Homo sapiens ODF1 (Outer dense fiber protein 1) [Q14990]

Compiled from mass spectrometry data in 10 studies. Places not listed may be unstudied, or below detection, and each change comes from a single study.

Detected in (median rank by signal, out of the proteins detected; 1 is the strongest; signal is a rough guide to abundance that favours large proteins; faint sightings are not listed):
sperm	#11 of 2600 (9 studies, middle half 5 to 28)
semen	#350 of 1300 (2 studies, 260 to 440)
seminal plasma	#310 of 780 (1 study)